Title: Crooked neck-like protein 1 (Crnkl1), Mus musculus

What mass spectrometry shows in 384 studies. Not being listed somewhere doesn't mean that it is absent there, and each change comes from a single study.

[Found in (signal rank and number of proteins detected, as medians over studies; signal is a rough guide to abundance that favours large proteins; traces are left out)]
• calvarial osteoblasts | #130 of 4800 (1 study)
• circle of Willis | #290 of 4000 (1 study)
• hippocampal CA pyramidal cell layer | #500 of 3800 (1 study)
• tendon | #410 of 2300 (1 study)
• Hoxb8 progenitor cells | #660 of 4800 (1 study)
• dentate gyrus granule cell layer | #590 of 3700 (1 study)
• spermatogonia | #770 of 5900 (2 studies, 470 to 1100)
• marginal zone B cells | #720 of 4900 (1 study)
• splenic marginal zone B cells | #720 of 4900 (1 study)
• E0771 cells | #850 of 6000 (1 study)
• Th17 cells | #850 of 6000 (1 study)
• retinal progenitor cells | #760 of 4700 (1 study)
• tail tendon | #550 of 2300 (1 study)
• round spermatids | #900 of 6100 (2 studies, 68 to 1700)
• neural stem cells | #900 of 6000 (2 studies, 390 to 1400)
• ML-1 cells | #1000 of 7000 (1 study)
• corpus callosum | #800 of 4500 (1 study)
• colon epithelium (Mus musculus with Citrobacter rodentium) | #960 of 6300 (1 study)
• neocortex | #880 of 5100 (1 study)
• hippocampal graft (Homo sapiens with Mus musculus) | #1100 of 7600 (1 study)
• lymph node T cells | #1100 of 7000 (1 study)
• Hoxb8-derived neutrophils | #880 of 3900 (1 study)
• spleen B cells | #1100 of 5900 (2 studies)
• muscle satellite cells | #760 of 2700 (1 study)
• spermatocytes | #1200 of 7000 (1 study)
• activated B cells | #1300 of 7800 (2 studies, 1200 to 1500)
• activated CD4+ T cells | #1000 of 4600 (2 studies, 900 to 1200)
• B16-F10 cells | #1300 of 7400 (1 study)
• CGR8 cells | #1200 of 6000 (1 study)
• somites | #1400 of 7500 (1 study)
• MH22a cells | #1300 of 6300 (1 study)
• thymus | #1400 of 7800 (3 studies, 1200 to 2500)
• head | #1200 of 5800 (1 study)
• T cells | #1300 of 6100 (3 studies, 1300 to 2200)
• KP-1 cells | #1000 of 3600 (1 study)
• bone marrow pro/pre-B cells | #1100 of 4200 (1 study)
• NSC-34 cells | #1400 of 6300 (1 study)
• CD8+ T cells | #1500 of 6600 (13 studies, middle half 1200 to 1900)
• posterior presomitic mesoderm | #1600 of 7400 (1 study)
• anterior presomitic mesoderm | #1600 of 7500 (1 study)
• embryo head | #1600 of 7400 (1 study)
• blood progenitor cells | #1700 of 8300 (1 study)
• naive CD8+ T cells | #1300 of 4700 (2 studies, 1100 to 1400)
• B cells | #1500 of 6000 (3 studies, 790 to 1500)
• fibroblasts | #1500 of 6400 (2 studies)
• Ba/F3 cells | #1400 of 5300 (2 studies, 1100 to 1600)
• J774A.1 cells | #1500 of 5900 (1 study)
• gastruloids | #1400 of 5000 (1 study)
• neural progenitor cells | #1300 of 4600 (2 studies, 980 to 1700)
• KPK cells | #1200 of 3700 (1 study)
• LLC cells | #1500 of 5500 (1 study)
• N9 microglia | #1600 of 6300 (1 study)
• embryo | #1500 of 5400 (2 studies, 1200 to 1700)
• activated splenocytes | #1400 of 5000 (1 study)
• hematopoietic progenitor cells | #1700 of 6600 (1 study)
• immortalized macrophages | #1500 of 4900 (1 study)
• embryonic stem cells | #1500 of 5000 (24 studies, middle half 1200 to 1800)
• induced regulatory T cells | #1300 of 3800 (1 study)
• preCFU-E bone marrow progenitors | #1400 of 4400 (1 study)
• neural retina | #1700 of 6200 (2 studies, 1400 to 2000)
• Th2 cells | #1800 of 7200 (2 studies, 1600 to 2100)
• preMegE bone marrow progenitors | #1500 of 4200 (1 study)
• reprogrammed hepatocytes | #1400 of 3800 (1 study)
• MutuDC cells | #1800 of 6400 (1 study)
• forebrain excitatory neurons | #1600 of 4700 (1 study)
• testis | #1800 of 5500 (8 studies, middle half 430 to 2700)
• bone marrow inflammatory monocytes | #2000 of 6700 (1 study)
• immortalized bone marrow-derived macrophages | #1700 of 5100 (3 studies, 1600 to 2700)
• MII oocytes | #1800 of 5200 (2 studies, 1700 to 1800)
• Hepa 1-6 cells | #1900 of 6100 (2 studies, 890 to 2900)
• forebrain | #2100 of 7600 (1 study)
• RAW264.7 cells (Mus musculus with Streptococcus suis) | #1300 of 2800 (1 study)
• B16 cells | #1900 of 5600 (1 study)
• pre-B cells | #1400 of 3000 (2 studies, 860 to 1900)
• cytotoxic T cells | #2000 of 6600 (5 studies, 1200 to 2200)
• spinal cord stem cell cultures | #1800 of 4900 (1 study)
• BV-2 cells | #2000 of 6200 (3 studies, 1100 to 2800)
• cortical neurons | #1900 of 5800 (6 studies, 120 to 4400)
• Hoxb8-FL cells | #1300 of 2600 (1 study)
• retina | #1700 of 4500 (10 studies, middle half 1200 to 2000)
• liver sinusoidal endothelial cells | #2100 of 6500 (1 study)
• hepatoma cells | #2400 of 8600 (1 study)
• γδT17 cells | #2000 of 6100 (1 study)
• T-cell blasts | #1700 of 4100 (1 study)
• pluripotent stem cells | #2200 of 7000 (1 study)
• glomeruli | #2700 of 9700 (1 study)
• CD4+ T cells | #2300 of 7100 (7 studies, 620 to 2700)
• ileum | #1700 of 3800 (2 studies, 330 to 3000)
• BMA3.1A7 cells | #2000 of 5500 (1 study)
• leukemia stem cells | #2100 of 6100 (2 studies, 2000 to 2300)
• primary myoblasts | #1900 of 5000 (2 studies)
• late 1-cell embryo | #2000 of 5200 (2 studies, 1900 to 2000)
• kidney medullary cells | #1800 of 4200 (1 study)
• spleen | #2300 of 7000 (10 studies, middle half 1900 to 2700)
• bone marrow | #2500 of 7600 (2 studies, 1800 to 3100)
• podocytes | #2500 of 7400 (1 study)
• mIMCD-3 cells | #2100 of 5100 (2 studies, 1300 to 2800)
• brain endothelial cells | #2300 of 6400 (2 studies, 970 to 3700)
• MEF cells | #2100 of 5100 (1 study)
• NIH-3T3 cells | #2200 of 5700 (5 studies, 930 to 2500)
• naive CD4+ T cells | #1800 of 3800 (3 studies, 480 to 1900)
• natural killer cells | #2000 of 4600 (2 studies, 1700 to 2300)
• colon epithelial cells | #2000 of 4700 (5 studies, 1400 to 2700)
• RAW264.7 cells | #2100 of 5100 (4 studies, 130 to 2400)
• small cell lung cancer cells | #2300 of 5700 (1 study)
• bone marrow neutrophils | #1900 of 4000 (3 studies, 1800 to 2500)
• embryonic fibroblasts | #2400 of 6400 (18 studies, middle half 1800 to 3000)
• spinal cord macrophages | #2800 of 8400 (1 study)
• AML cells | #2300 of 5600 (1 study)
• 1-cell embryo | #1500 of 2500 (1 study)
• cortical astrocytes | #2500 of 6500 (1 study)
• Neuro-2a cells | #2700 of 7200 (2 studies, 2600 to 2800)
• lung neutrophils | #2000 of 4000 (2 studies, 1800 to 2200)
• CLU177 cells | #2000 of 4100 (1 study)
• pancreatic cancer organoids | #2300 of 5100 (1 study)
• cortical neurons (Mus musculus with West Nile virus) | #2200 of 4800 (1 study)
• muscle stem cells | #2500 of 5900 (2 studies, 2300 to 2600)
• lung tumor | #2300 of 5000 (2 studies, 1900 to 2600)
• morula | #2200 of 4300 (2 studies)
• mini-oocytes | #2600 of 6000 (1 study)
• blood basophils | #2000 of 3700 (1 study)
• kidney glomerulus | #3200 of 8800 (1 study)
• ovary | #2800 of 6900 (2 studies, 1200 to 4500)
• small intestine | #2600 of 6000 (2 studies, 2500 to 2800)
• macrophages | #2500 of 5500 (2 studies, 1900 to 3100)
• blastocyst | #2500 of 5100 (2 studies, 2100 to 2800)
• lung adenocarcinoma cells | #2600 of 5500 (1 study)
• hepatocytes | #2900 of 7100 (2 studies, 2700 to 3100)
• fetal liver HSPCs | #2100 of 3800 (1 study)
• blood myeloid cells | #2700 of 6000 (1 study)
• neuroblastoma tumor | #3200 of 8200 (2 studies, 2200 to 4200)
• glomerulus | #2800 of 6100 (3 studies, 2700 to 3200)
• bone marrow monocytes | #2300 of 4100 (1 study)
• preosteoclasts | #2700 of 5600 (1 study)
• cortical GFP-negative cells | #2500 of 4700 (1 study)
• LM3 cells | #2800 of 5800 (1 study)
• Pfa1 cells | #2400 of 4100 (1 study)
• inhibitory forebrain neurons | #2300 of 3800 (1 study)
• Y1 cells | #2200 of 3400 (1 study)
• pancreatic islets | #3200 of 7200 (4 studies, 2700 to 3500)
• glomerular endothelial cells | #2400 of 4000 (1 study)
• splenic red pulp macrophages | #3000 of 6400 (1 study)
• peritoneal exudate cells | #2600 of 4700 (1 study)
• cardiac outflow tract | #3000 of 6200 (1 study)
• liver | #3100 of 6400 (26 studies, middle half 2700 to 4100)
• microglia | #3000 of 6000 (9 studies, middle half 2400 to 3100)
• intestinal epithelial cells | #3300 of 7300 (1 study)
• GT1-7 cells | #2500 of 4200 (1 study)
• iKras PDAC cells | #2800 of 5100 (1 study)
• cultured microglia | #3300 of 7000 (1 study)
• MIN6 cells | #3600 of 8300 (1 study)
• bEnd.3 cells | #3000 of 5600 (1 study)
• mast cells | #3200 of 6600 (1 study)
• colon | #3600 of 8200 (4 studies, 2000 to 4700)
• alveolar macrophages | #2600 of 4000 (1 study)
• intestinal organoids | #3000 of 5300 (2 studies, 1700 to 4200)
• bone marrow-derived macrophages | #3200 of 6200 (7 studies, 1700 to 4100)
• embryonic cerebral cortex | #3200 of 6200 (2 studies)
• large intestine | #3500 of 7300 (1 study)
• AML12 cells | #2600 of 4100 (3 studies, 450 to 3000)
• right ventricle | #3000 of 5100 (1 study)
• late 2-cell embryo | #3000 of 5200 (2 studies, 2900 to 3200)
• peritoneal macrophages | #3500 of 6800 (1 study)
• kidney tubules | #3300 of 6100 (2 studies, 2700 to 3900)
• cerebral cortex | #3600 of 7000 (5 studies, 400 to 5500)
• IMG microglial cells | #3800 of 7700 (2 studies)
• lung | #3500 of 6500 (12 studies, middle half 2600 to 3800)
• right atrium | #3200 of 5500 (2 studies, 2900 to 3500)
• C2C12 cells | #3400 of 6100 (2 studies, 3100 to 3600)
• colon (Mus musculus with Citrobacter rodentium) | #3000 of 4700 (1 study)
• distal colon | #3400 of 6000 (1 study)
• paw skin | #3700 of 6900 (2 studies, 3600 to 3800)
• skin fibroblasts | #3200 of 5400 (1 study)
• soleus muscle | #3100 of 4800 (1 study)
• liver-recruited macrophages | #3000 of 4600 (1 study)
• proximal colon | #3400 of 5900 (1 study)
• heart | #3400 of 5900 (3 studies, 3300 to 4100)
• primary neurons | #4300 of 9200 (1 study)
• pancreatic epithelial cells | #3300 of 5400 (1 study)
• gastric epithelial cells | #3000 of 4400 (1 study)
• kidney | #3700 of 6800 (7 studies, 1300 to 4600)
• astrocytes | #3800 of 6800 (2 studies, 3400 to 4100)
• heart left ventricle | #3200 of 5100 (2 studies)
• brain | #3800 of 7000 (10 studies, middle half 2600 to 4800)
• left atrium | #3300 of 5300 (2 studies, 3300 to 3400)
• stomach | #4000 of 7700 (3 studies, 3500 to 5100)
• spinal cord neural stem cells | #3400 of 5400 (1 study)
• peritoneal mast cells | #3200 of 4700 (1 study)
• small intestine epithelium | #3300 of 4900 (1 study)
• cerebellum | #3700 of 6000 (5 studies, 370 to 4500)
• tenocytes | #3800 of 6200 (1 study)
• dorsal root ganglion | #4500 of 8800 (2 studies, 3800 to 5200)
• striatum | #4100 of 7000 (2 studies, 3300 to 4900)
• midbrain | #3500 of 5100 (1 study)
• hippocampal neurons | #4400 of 8000 (1 study)
• cancer-associated fibroblasts | #3700 of 5500 (1 study)
• brown adipose tissue | #4100 of 6600 (2 studies, 2900 to 5200)
• intestine | #4500 of 8000 (1 study)
• pancreatic cancer cells | #4200 of 7100 (1 study)
• gonadal adipose tissue | #4100 of 6400 (1 study)
• diaphragm | #4200 of 6100 (1 study)
• spinal cord | #4600 of 6900 (1 study)
• thoracic aorta | #5000 of 7900 (1 study)
• subcutaneous adipose tissue | #5300 of 8700 (1 study)
• visceral adipose tissue | #5300 of 8700 (1 study)
• subcutaneous white adipose tissue | #4900 of 7100 (2 studies, 4200 to 5500)
• lung fibroblasts | #4900 of 7100 (1 study)
• gonadal white adipocytes | #5100 of 7600 (1 study)
• thalamus | #5700 of 8800 (1 study)
• pancreas | #5400 of 7900 (1 study)

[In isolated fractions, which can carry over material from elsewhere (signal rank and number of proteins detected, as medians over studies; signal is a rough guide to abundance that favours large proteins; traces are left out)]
• liver, pericentric heterochromatin | #300 of 2100 (1 study)
• early differentiated embryonic stem cells, chromatin | #470 of 4200 (1 study)
• pluripotent stem cells, chromatin | #580 of 5600 (1 study)
• embryonic stem cells, chromatin | #500 of 3500 (5 studies, 390 to 720)
• epiblast stem cells, chromatin | #600 of 4000 (1 study)
• liver, nucleus | #550 of 2800 (1 study)
• forebrain excitatory neurons, nucleus | #490 of 2100 (1 study)
• embryonic stem cells, nuclear extract | #720 of 3800 (1 study)
• embryonic stem cells, nucleus | #1100 of 6700 (1 study)
• brain, nucleus | #820 of 3100 (1 study)
• brain, pericentric heterochromatin | #800 of 2800 (1 study)
• C2C12 cells, nucleus | #1200 of 5800 (1 study)
• stem cells, chromatin | #1100 of 4600 (1 study)
• mesothelial cells, membranes | #1500 of 6000 (1 study)

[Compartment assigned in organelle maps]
• nucleus, non-chromatin | E14TG2a cells

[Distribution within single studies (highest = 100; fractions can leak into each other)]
• MII oocytes 100, blastocyst 92, late 1-cell embryo 88, morula 80, down to late 2-cell embryo 42
• bone marrow 100, spleen 77, heart 62, small intestine 57, down to brain 27
• fractions of neural stem cells: nucleus 100, whole 31, cytosol 31
• fractions of 4T1 cells: motile vesicles 100, small extracellular vesicles 15, blebbisomes 12, 2800 g pellet 10, down to large extracellular vesicles 7

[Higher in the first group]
• blastocysts from C57BL/6J female x PWK/PhJ male mice, cultured in vitro from 8-cell embryos vs full-grown oocytes of C57BL/6J female mice | blastocyst vs full-grown oocyte | quantified only in Blastocyst (n=2)
• EpCAM+ colonic epithelial cells sorted from distal colon of C57BL/6 mice | CRM12 C. rodentium-attached cells (6 dpi) vs uninfected | 1.3x (n=3)
• mouse embryonic fibroblasts and early iPSC colonies during reprogramming with Yamanaka factors | day 3 vs day 0 of reprogramming, wild-type | 1.6x (n=3)
• mouse E14Tg2a embryonic stem cells | serum/LIF steady state vs 2iL ground state | 1.5x (n=3)
• mouse embryonic fibroblast (MEF) cells | osmotic stress (sucrose 450 mosm/L, 24 h) vs control medium, both mock transfected | 1.7x (n=5)
• mouse embryonic fibroblast (MEF) cells | osmotic stress (sucrose 450 mosm/L, 24 h) vs control medium, both Bpgm knockdown | 1.8x (n=5)
• naive CD4+ T cells purified from spleens of mice | 24 h activation with anti-CD3/CD28 vs resting, young mice | 1.6x (n=3)
• retina of mice | Ddx41 KI/KI knock-in vs wild type | 1.5x (n=3)

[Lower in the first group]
• brain of C57BL/6J mice | 4 weeks vs 1 week of age | 1.5x (n=9)
• cultured early preimplantation embryos of mice | cycloheximide (9 h) vs untreated (9 h) | 2.7x (n=2)
• cultured early preimplantation embryos of mice | cycloheximide (12 h) vs untreated (12 h) | 3x (n=2)
• mouse EPP2 pancreatic cancer cells with doxycycline-induced Cas9 | Ctu1 knockout vs control, both with 50 nM rapamycin | 1.6x (n=5)
• mouse EPP2 pancreatic cancer cells with doxycycline-induced Cas9 | Elp3 knockout vs control, both with 50 nM rapamycin | 1.6x (n=5)
• mouse EPP2 pancreatic cancer cells with doxycycline-induced Cas9 | 50 nM rapamycin (40 h) vs DMSO in Ctu1 knockout cells | 1.6x (n=5)
• immortalized bone-marrow-derived macrophages from mice | Pam3CSK4 priming then transfected Kdo2-lipid A vs untreated | 2.3x (n=3)
• kidney of C57BL/6J mice | 4 weeks vs 1 week of age | 1.6x (n=10)
• mouse oocytes and preimplantation embryos | late 2-cell embryo vs late 1-cell embryo | 2.1x (n=3)
• liver of mice | advanced NASH (fibrotic) vs normal | 3.1x (n=8)
• cultured primary mouse mast cells | IL-4 vs untreated | 2x (n=4)
• cultured primary mouse mast cells | IgE and IL-4 vs untreated | 2.3x (n=4)
• cultured primary mouse mast cells | IL-4 and IL-33 vs untreated | 1.9x (n=4)
• cultured primary mouse mast cells | IgE, IL-4 and IL-33 vs untreated | 1.8x (n=4)
• pancreatic islets of female mice | beta-cell Vps41 knockout vs floxed control | 1.7x (n=3)
• testes of adult mice | Mov10l1 conditional knockout vs littermate control | 1.8x (n=5)

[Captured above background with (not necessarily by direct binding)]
• co-immunoprecipitations from mouse N2A cells expressing HA-tagged human SFPQ variants or empty vector | wild-type SFPQ pull-down vs empty vector | 3x (n=4)
• co-immunoprecipitations from mouse N2A cells expressing HA-tagged human SFPQ variants or empty vector | altSFPQ pull-down vs empty vector | 2.2x (n=4)
• anti-KLF5 and control IgG immunoprecipitations from mouse trophoblast stem cells | KLF5 antibody pull-down vs IgG control | quantified only in TSC KLF5 (n=3)

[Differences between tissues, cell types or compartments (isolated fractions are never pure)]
• extracellular vesicles from mouse 4T1 breast cancer cells | MoVes vs small EVs | 7.4x higher (n=3)
• extracellular vesicles from mouse 4T1 breast cancer cells | MoVes vs large EVs | 12x higher (n=3)
• Mus musculus | isolated brain endothelial cells vs full brain tissue | 1.9x higher (n=4)
• Mus musculus membranes | lung vs liver | 5.2x lower (n=3)
• Mus musculus | mesangial cells vs endothelial cells | 1.8x lower (n=5)
• mouse neural stem cells | nucleus vs whole cell input | 3.2x higher (n=4)
• mouse neural stem cells | nucleus vs cytosol | 3.1x higher (n=4)
• Mus musculus | podocytes vs endothelial cells | 2.2x lower (n=5)
• Mus musculus | outer nuclear layer vs photoreceptor segments, in control mice | 2.3x higher (n=6)
• Mus musculus T-cell blasts | TIS vs parental cell lysate | 3.8x lower (n=3)